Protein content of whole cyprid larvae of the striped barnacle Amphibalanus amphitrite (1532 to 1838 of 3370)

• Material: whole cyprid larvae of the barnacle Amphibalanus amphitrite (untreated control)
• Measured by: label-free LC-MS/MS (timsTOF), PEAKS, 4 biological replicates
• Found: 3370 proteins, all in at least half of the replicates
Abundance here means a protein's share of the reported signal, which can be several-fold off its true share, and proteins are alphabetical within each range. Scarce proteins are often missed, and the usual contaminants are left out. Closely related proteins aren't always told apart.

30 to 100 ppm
protein Skeletor isoforms B/C-like partial (XP_043188104.1); exodeoxyribonuclease-like isoform X3 (XP_043188815.1); glycerol kinase-like (XP_043189068.1); 2-oxo-4-hydroxy-4-carboxy-5-ureidoimidazoline decarboxylase-like (XP_043189297.1); cysteine--tRNA ligase cytoplasmic-like isoform X2 (XP_043189970.1); small nuclear ribonucleoprotein E-like (XP_043190050.1); MAP/microtubule affinity-regulating kinase 3-like isoform X11 (XP_043190687.1); DE-cadherin-like isoform X2 (XP_043190768.1).
sarcoplasmic calcium-binding protein-like (XP_043191619.1); nidogen-like (XP_043191684.1); RNA-binding protein Musashi homolog Rbp6-like isoform X2 (XP_043192401.1); plasma membrane calcium-transporting ATPase 2-like isoform X4 (XP_043192412.1); plasma membrane calcium-transporting ATPase 2-like isoform X6 (XP_043192414.1); dynamin-1-like protein (XP_043192796.1); cuticle protein 16.5-like (XP_043192989.1); uncharacterized protein LOC122365767 isoform X4 (XP_043193196.1).
SCO-spondin-like isoform X2 (XP_043193374.1); protein kinase C brain isozyme-like isoform X2 (XP_043193761.1); glutaredoxin-C4-like (XP_043194661.1); COP9 signalosome complex subunit 8-like (XP_043194771.1); NADH dehydrogenase [ubiquinone] 1 beta subcomplex subunit 11 mitochondrial-like isoform X2 (XP_043195056.1); transmembrane protease serine 6-like (XP_043195362.1); ribulose-phosphate 3-epimerase-like isoform X1 (XP_043195488.1); uncharacterized protein LOC122366991 isoform X2 (XP_043195662.1).
carboxypeptidase E-like (XP_043195675.1); nuclear pore complex protein Nup107-like (XP_043196075.1); ribosomal oxygenase 1-like (XP_043196266.1); acetylcholine receptor subunit alpha-type acr-16-like (XP_043196919.1); cleavage and polyadenylation specificity factor subunit 6-like isoform X3 (XP_043197655.1); poly (XP_043197829.1); DNA-directed RNA polymerase II subunit RPB2 (XP_043197962.1); guanine nucleotide-binding protein subunit beta-2-like (XP_043198079.1).
L-xylulose reductase-like (XP_043198128.1); actin-interacting protein 1-like (XP_043198477.1); uncharacterized protein LOC122368568 isoform X10 (XP_043198631.1); heat shock 70 kDa protein 14-like (XP_043198904.1); glycerol kinase-like (XP_043198995.1); carbonic anhydrase 3-like (XP_043199279.1); very-long-chain enoyl-CoA reductase-like (XP_043199452.1); septin-7-like isoform X3 (XP_043199503.1).
glucose 1-dehydrogenase-like isoform X2 (XP_043199520.1); pre-mRNA-processing factor 6-like (XP_043199721.1); trifunctional enzyme subunit beta mitochondrial-like (XP_043199782.1); kinesin heavy chain-like (XP_043199933.1); pentatricopeptide repeat-containing protein 2 mitochondrial-like (XP_043200268.1); ATP-dependent RNA helicase DDX42-like isoform X1 (XP_043200369.1); beta-arrestin-1-like (XP_043201168.1); NEDD8-activating enzyme E1 catalytic subunit-like (XP_043201545.1).
T-complex protein 11-like protein 1 (XP_043201651.1); coatomer subunit gamma-2-like (XP_043201711.1); protein amalgam-like isoform X1 (XP_043201735.1); protein DEK-like isoform X2 (XP_043202196.1); peroxisomal multifunctional enzyme type 2-like isoform X1 (XP_043202254.1); mitochondrial glutamate carrier 1-like (XP_043202300.1); microfibril-associated glycoprotein 4-like (XP_043202610.1); collagen alpha-1(V) chain-like (XP_043202951.1).
heme-binding protein 1-like (XP_043203156.1); uncharacterized protein LOC122371205 (XP_043203288.1); uncharacterized protein LOC122371244 isoform X2 (XP_043203351.1); protein piccolo-like isoform X2 (XP_043203853.1); ubiquitin carboxyl-terminal hydrolase 5-like (XP_043203886.1); drebrin-like protein B isoform X2 (XP_043203953.1); nuclear RNA export factor 1-like isoform X2 (XP_043204070.1); integrin alpha-PS3-like (XP_043204212.1).
splicing factor 3A subunit 1-like isoform X1 (XP_043205042.1); SH3 domain-containing kinase-binding protein 1-like isoform X28 (XP_043205611.1); spartin-like partial (XP_043205710.1); mucin-19-like isoform X2 (XP_043205792.1); 8-oxo-dGDP phosphatase NUDT18-like (XP_043205982.1); ribose-5-phosphate isomerase-like isoform X1 (XP_043206073.1); heat shock protein Hsp-12.2-like (XP_043206074.1); ribose-5-phosphate isomerase-like isoform X2 (XP_043206075.1).
uncharacterized protein LOC122373322 isoform X2 (XP_043207215.1); multifunctional protein ADE2-like (XP_043207430.1); cAMP-specific 3' 5'-cyclic phosphodiesterase isoforms N/G-like isoform X14 (XP_043207433.1); cAMP-specific 3' 5'-cyclic phosphodiesterase-like isoform X15 (XP_043207441.1); titin-like isoform X1 (XP_043207609.1); death-associated protein 1-like (XP_043208090.1); histone H1-like (XP_043209127.1); carboxypeptidase E-like (XP_043209716.1).
glutaryl-CoA dehydrogenase mitochondrial-like (XP_043210068.1); mucin-5AC-like isoform X7 (XP_043210875.1); calcium/calmodulin-dependent protein kinase type II alpha chain-like isoform X32 (XP_043210902.1); neural-cadherin-like isoform X5 (XP_043210958.1); paxillin-like isoform X7 (XP_043211554.1); uncharacterized protein LOC122376087 isoform X2 (XP_043211708.1); alpha-1-macroglobulin-like (XP_043211940.1); Golgi phosphoprotein 3 homolog sauron-like isoform X2 (XP_043212884.1).
Golgi phosphoprotein 3 homolog sauron-like isoform X3 (XP_043212885.1); electron transfer flavoprotein subunit alpha mitochondrial-like (XP_043213211.1); nudC domain-containing protein 1-like (XP_043213276.1); uncharacterized protein LOC122377469 (XP_043213459.1); protein held out wings-like isoform X3 (XP_043213587.1); D-3-phosphoglycerate dehydrogenase-like (XP_043213786.1); uncharacterized protein LOC122377666 (XP_043213906.1); parafibromin-like (XP_043213968.1).
protein NDRG3-like isoform X4 (XP_043213999.1); mitochondrial 2-oxoglutarate/malate carrier protein-like (XP_043214493.1); ras-related C3 botulinum toxin substrate 1-like (XP_043214501.1); protein LSM12 homolog (XP_043214548.1); troponin T-like isoform X15 (XP_043214760.1); troponin T skeletal muscle-like isoform X17 (XP_043214763.1); troponin T-like isoform X26 (XP_043214773.1); catalase-like isoform X2 (XP_043214797.1).
phenoloxidase-activating factor 1-like (XP_043214997.1); contactin-like (XP_043215270.1); 2-iminobutanoate/2-iminopropanoate deaminase-like (XP_043215377.1); splicing factor 1-like (XP_043215616.1); carbonic anhydrase 2-like (XP_043216408.1); selenoprotein M-like (XP_043216461.1); betaine--homocysteine S-methyltransferase 1-like (XP_043216834.1); protein hu-li tai shao-like isoform X1 (XP_043216942.1).
protein hu-li tai shao-like isoform X2 (XP_043216943.1); protein amalgam-like isoform X2 (XP_043217102.1); 39S ribosomal protein L3 mitochondrial-like isoform X3 (XP_043217315.1); uncharacterized protein LOC122379750 isoform X8 (XP_043218167.1); interferon-inducible double-stranded RNA-dependent protein kinase activator A homolog isoform X1 (XP_043219329.1); proline dehydrogenase 1 mitochondrial-like isoform X2 (XP_043219354.1); kielin/chordin-like protein isoform X1 (XP_043219473.1); spidroin-1-like isoform X2 (XP_043219742.1).
sulfotransferase family cytosolic 1B member 1-like (XP_043220086.1); calcineurin subunit B type 2-like (XP_043220198.1); protein lap4-like isoform X2 (XP_043220306.1); NADH dehydrogenase [ubiquinone] 1 beta subcomplex subunit 11 mitochondrial-like (XP_043220825.1); mitochondrial fission 1 protein-like (XP_043221882.1); mucin-5AC-like isoform X1 (XP_043221953.1); filamin-B-like (XP_043222133.1); EF-hand domain-containing protein D2 homolog (XP_043222186.1).
ADP-ribosylation factor-like protein 3 (XP_043222280.1); uncharacterized protein LOC122381889 (XP_043222579.1); urocanate hydratase-like (XP_043222590.1); uncharacterized protein LOC122382003 (XP_043222777.1); trypsin-1-like (XP_043222815.1); glutathione S-transferase 1-1-like (XP_043222833.1); interferon-inducible double-stranded RNA-dependent protein kinase activator A homolog (XP_043222851.1); C-type mannose receptor 2-like isoform X2 (XP_043224236.1).
protein phosphatase 1G-like (XP_043224369.1); CD2 antigen cytoplasmic tail-binding protein 2-like (XP_043224451.1); macrophage mannose receptor 1-like isoform X2 (XP_043224506.1); protein ABHD14B-like isoform X2 (XP_043224956.1); vacuolar protein sorting-associated protein 26B-like (XP_043225071.1); actin-binding LIM protein 1-like isoform X2 (XP_043225180.1); actin-binding LIM protein 2-like isoform X4 (XP_043225182.1); larval cuticle protein 16/17-like (XP_043225640.1).
F-box-like/WD repeat-containing protein TBL1XR1 isoform X4 (XP_043225831.1); chitooligosaccharidolytic beta-N-acetylglucosaminidase-like (XP_043225873.1); splicing factor 3B subunit 6-like (XP_043226343.1); peptidyl-prolyl cis-trans isomerase 11-like partial (XP_043226386.1); ragulator complex protein LAMTOR3-like isoform X4 (XP_043226630.1); alanine--glyoxylate aminotransferase 2 mitochondrial-like isoform X1 (XP_043228200.1); protein lap4-like (XP_043228686.1); enoyl-CoA hydratase domain-containing protein 3 mitochondrial-like (XP_043228889.1).
ER membrane protein complex subunit 2-like (XP_043229154.1); phytanoyl-CoA dioxygenase domain-containing protein 1-like (XP_043229512.1); small ubiquitin-related modifier 3-like (XP_043229541.1); casein kinase I-like isoform X1 (XP_043229610.1); dehydrogenase/reductase SDR family member 4-like (XP_043229624.1); zinc finger protein on ecdysone puffs-like isoform X2 (XP_043229689.1); translation initiation factor eIF-2B subunit beta-like (XP_043229798.1); pyridoxal kinase-like (XP_043229882.1).
soma ferritin-like (XP_043230058.1); mediator of RNA polymerase II transcription subunit 15-like (XP_043230256.1); peptidyl-prolyl cis-trans isomerase-like 3 isoform X2 (XP_043230554.1); glucose-6-phosphate 1-dehydrogenase-like isoform X3 (XP_043230567.1); 8-oxo-dGDP phosphatase NUDT18-like (XP_043230572.1); glutamic acid-rich protein-like (XP_043230853.1); beta beta-carotene 9' 10'-oxygenase-like (XP_043231386.1); cuticle protein 16.5-like (XP_043231594.1).
homer protein homolog 2-like isoform X4 (XP_043231610.1); L-xylulose reductase-like (XP_043231635.1); pre-mRNA 3'-end-processing factor FIP1-like isoform X2 (XP_043231765.1); 2-oxoisovalerate dehydrogenase subunit alpha mitochondrial-like (XP_043231950.1); heat shock protein beta-1-like (XP_043232238.1); calpain-B-like isoform X9 (XP_043232359.1); transmembrane emp24 domain-containing protein bai-like (XP_043232885.1); propionyl-CoA carboxylase beta chain mitochondrial-like isoform X2 (XP_043233103.1).
methylosome subunit pICln-like (XP_043233321.1); heme-binding protein 1-like (XP_043233502.1); 46 kDa FK506-binding nuclear protein-like (XP_043233538.1); 4-coumarate--CoA ligase-like (XP_043233709.1); GTP-binding protein 1-like isoform X1 (XP_043235138.1); barrier-to-autointegration factor-like isoform X2 (XP_043235165.1); DNA damage-binding protein 1-like isoform X1 (XP_043235477.1); peptidyl-prolyl cis-trans isomerase FKBP2-like (XP_043235741.1).
quinone oxidoreductase-like isoform X2 (XP_043235805.1); adenylosuccinate synthetase-like isoform X2 (XP_043236233.1); ubiquitin thioesterase otubain-like (XP_043236372.1); 1 2-dihydroxy-3-keto-5-methylthiopentene dioxygenase-like (XP_043236755.1); filamin-A-like isoform X3 (XP_043237012.1); COBW domain-containing protein 1-like isoform X2 (XP_043237492.1); bifunctional glutamate/proline--tRNA ligase-like (XP_043238762.1); annexin A4-like isoform X3 (XP_043238904.1).
annexin-B12-like isoform X5 (XP_043238906.1); arrestin homolog (XP_043239329.1); uncharacterized protein LOC122390562 (XP_043239580.1); SWI/SNF-related matrix-associated actin-dependent regulator of chromatin subfamily B member 1-like isoform X2 (XP_043240248.1); multifunctional procollagen lysine hydroxylase and glycosyltransferase LH3-like (XP_043240851.1); E3 SUMO-protein ligase RanBP2-like (XP_043242100.1); larval cuticle protein LCP-22-like (XP_043242291.1); cystathionine gamma-lyase-like (XP_043242475.1).
protein enabled-like (XP_043243207.1); zinc finger protein 592-like (XP_043243523.1); coagulation factor IX-like (XP_043243899.1); uncharacterized protein LOC122392735 (XP_043243900.1); cell division cycle and apoptosis regulator protein 1-like isoform X2 (XP_043244783.1); multifunctional methyltransferase subunit TRM112-like protein (XP_043245086.1); ribulose-phosphate 3-epimerase-like isoform X1 (XP_043245223.1); fasciclin-1-like isoform X2 (XP_043246396.1).
ubiquitin-like domain-containing CTD phosphatase 1 (XP_043246539.1); integrin beta-PS-like isoform X2 (XP_043246699.1); outer mitochondrial transmembrane helix translocase-like (XP_043246865.1); probable 28S ribosomal protein S25 mitochondrial (XP_043246941.1); retinol dehydrogenase 12-like (XP_043247038.1); splicing factor 3A subunit 2-like (XP_043247639.1); catalase-like isoform X2 (XP_043247727.1).

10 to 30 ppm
putative peptidyl-tRNA hydrolase PTRHD1 (XP_043188511.1); thymosin beta-like isoform X1 (XP_043188600.1); alpha-aspartyl dipeptidase-like isoform X1 (XP_043188762.1); macrophage mannose receptor 1-like (XP_043189858.1); glucose-induced degradation protein 8-A homolog isoform X3 (XP_043189998.1); NEDD8-conjugating enzyme Ubc12-like isoform X2 (XP_043190231.1); zygotic DNA replication licensing factor mcm6-like (XP_043191419.1); uncharacterized protein LOC122365719 (XP_043193097.1); disks large 1 tumor suppressor protein-like isoform X3 (XP_043193518.1); juvenile hormone esterase-like (XP_043193643.1); uncharacterized protein LOC122366111 isoform X6 (XP_043193893.1).
integrin alpha-PS3-like (XP_043195410.1); L-threonine 3-dehydrogenase mitochondrial-like (XP_043195860.1); serine/threonine-protein kinase 3-like isoform X2 (XP_043196417.1); MICOS complex subunit MIC60-like (XP_043199455.1); histone-binding protein RBBP4 isoform X1 (XP_043199931.1); juvenile hormone epoxide hydrolase 1-like (XP_043200267.1); serpin B3-like (XP_043201364.1); 28S ribosomal protein S29 mitochondrial-like (XP_043202587.1); nuclear RNA export factor 1-like isoform X1 (XP_043204068.1); histone chaperone asf1b-B-like (XP_043204122.1); uncharacterized protein LOC122372279 (XP_043205204.1).
serine/threonine-protein kinase 3-like isoform X4 (XP_043206797.1); annexin-B12-like isoform X3 (XP_043207098.1); programmed cell death protein 6-like isoform X1 (XP_043207218.1); protein NipSnap-like isoform X2 (XP_043207351.1); chromatin target of PRMT1 protein-like (XP_043207357.1); ras-related protein Rab-8A-like isoform X1 (XP_043207557.1); serine/threonine-protein kinase PAK 1-like isoform X2 (XP_043207689.1); low molecular weight phosphotyrosine protein phosphatase-like (XP_043208805.1); FAS-associated factor 1-like isoform X3 (XP_043209345.1); vacuolar protein sorting-associated protein 28 homolog (XP_043211861.1); sorbin and SH3 domain-containing protein 1-like isoform X15 (XP_043212710.1).
methyl-CpG-binding domain protein 2-like isoform X3 (XP_043213551.1); regulator of microtubule dynamics protein 1-like (XP_043213713.1); transcription initiation factor TFIID subunit 4-like isoform X2 (XP_043214217.1); transcription initiation factor TFIID subunit 4-like isoform X5 (XP_043214221.1); uncharacterized protein LOC122377916 isoform X6 (XP_043214452.1); heme-binding protein 1-like (XP_043214455.1); 2-amino-3-ketobutyrate coenzyme A ligase mitochondrial-like (XP_043215315.1); phenoloxidase-activating factor 2-like (XP_043218395.1); stromal membrane-associated protein 1-like isoform X3 (XP_043218657.1); sulfhydryl oxidase 1-like (XP_043218688.1); inositol monophosphatase 1-like (XP_043219100.1).
serpin B4-like (XP_043219279.1); adenylyltransferase and sulfurtransferase MOCS3-like (XP_043219783.1); neuroendocrine convertase 2-like isoform X2 (XP_043219853.1); zinc finger RNA-binding protein-like isoform X1 (XP_043220437.1); zinc finger RNA-binding protein-like isoform X2 (XP_043220438.1); nucleoporin p54-like isoform X2 (XP_043220860.1); extensin-like isoform X2 (XP_043220943.1); isochorismatase domain-containing protein 2-like (XP_043221047.1); phenoloxidase-activating factor 3-like (XP_043221246.1); pseudouridine-5'-phosphatase-like (XP_043222313.1); RNA-binding protein fusilli-like isoform X1 (XP_043222923.1).
uncharacterized protein LOC122382678 isoform X2 (XP_043224272.1); uracil phosphoribosyltransferase homolog (XP_043225165.1); replication factor C subunit 5-like (XP_043225532.1); juvenile hormone esterase-like (XP_043226619.1); juvenile hormone esterase-like (XP_043226620.1); uncharacterized protein LOC122383894 (XP_043226686.1); dynamin-like (XP_043226868.1); FAD-dependent oxidoreductase domain-containing protein 1-like (XP_043226945.1); required for meiotic nuclear division protein 1 homolog isoform X4 (XP_043226952.1); uncharacterized protein LOC122384072 isoform X1 (XP_043226984.1); uncharacterized protein LOC122384072 isoform X2 (XP_043226985.1).
glutamate decarboxylase-like (XP_043227049.1); lysosome-associated membrane glycoprotein 1-like (XP_043227429.1); UPF0676 protein C1494.01-like (XP_043227729.1); obscurin-like partial (XP_043228003.1); developmentally-regulated GTP-binding protein 2-like (XP_043228187.1); tRNA selenocysteine 1-associated protein 1-like (XP_043228498.1); phospholipase A-2-activating protein-like (XP_043228508.1); nuclear transcription factor Y subunit gamma-like isoform X2 (XP_043229145.1); WD repeat-containing protein 26-like (XP_043231819.1); transducin beta-like protein 2 isoform X2 (XP_043232715.1); uncharacterized protein LOC122387555 isoform X2 (XP_043233803.1).
vitellogenin-like (XP_043234024.1); DNA replication licensing factor mcm2-like (XP_043234705.1); NADH dehydrogenase [ubiquinone] 1 beta subcomplex subunit 8 mitochondrial-like (XP_043235566.1); inactive selenide water dikinase-like protein isoform X2 (XP_043235635.1); serine/threonine-protein kinase Pak-like (XP_043236490.1); juvenile hormone esterase-like (XP_043238348.1); gamma-glutamyl hydrolase-like isoform X2 (XP_043238866.1); WD repeat-containing protein 43-like (XP_043239355.1); DNA replication licensing factor mcm2-like (XP_043244000.1); NADH dehydrogenase [ubiquinone] iron-sulfur protein 4 mitochondrial-like (XP_043244717.1); RNA-binding protein fusilli-like isoform X4 (XP_043245336.1).
protein phosphatase 1 regulatory subunit 12B-like isoform X4 (XP_043245605.1); programmed cell death protein 6-like isoform X1 (XP_043246003.1); larval cuticle protein 65Ag1-like (XP_043247035.1); mRNA-decapping enzyme 1B-like isoform X2 (XP_043247691.1).